## LOC100781537 (RanBD1 domain-containing protein) in Glycine max [I1NH59]

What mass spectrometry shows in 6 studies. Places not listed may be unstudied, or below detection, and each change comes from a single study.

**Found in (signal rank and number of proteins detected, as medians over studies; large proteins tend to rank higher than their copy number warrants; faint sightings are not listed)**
- root [rank 270 of 5500 (1 study)]
- radicle [rank 240 of 3100 (1 study)]
- tofu [rank 170 of 1300 (1 study)]
- alternative protein food [rank 540 of 4300 (1 study)]
- tempeh (microbial community with Glycine max) [rank 300 of 1100 (1 study)]
- miso (microbial community with Glycine max) [rank 350 of 1200 (1 study)]
- seed [rank 750 of 3500 (1 study)]
- leaf [rank 1600 of 7200 (1 study)]